**ptr-24 SSD domain-containing protein in Caenorhabditis elegans**

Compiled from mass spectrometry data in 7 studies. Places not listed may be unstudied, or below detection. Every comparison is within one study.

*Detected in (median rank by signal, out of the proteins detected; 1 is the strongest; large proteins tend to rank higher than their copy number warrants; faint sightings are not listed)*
• intestine — no. 1100 of 2100 (1 study)
• whole organism — no. 2000 of 5300 (1 study)
• whole body — no. 2700 of 4900 (2 studies, 2100 to 3300)
• whole animal — no. 3300 of 5500 (2 studies, 3200 to 3500)

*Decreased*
• whole Caenorhabditis elegans worms | ufd-3 mutant vs wild type | 1.8× (n=3)
• whole adult Caenorhabditis elegans worms fed E. coli HT115 | adult day 12 vs adult day 2, both control RNAi | 1.7× (n=5)

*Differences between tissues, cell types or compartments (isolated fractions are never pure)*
• Caenorhabditis elegans | gonad vs intestine, single-worm tissue | quantified only in intestine, 1 worm (n=6)
• Caenorhabditis elegans | gonad vs intestine, tissue pooled from five worms | quantified only in intestine, 5 worms (n=4)
• Caenorhabditis elegans | gonad vs intestine | quantified only in intestine (n=3)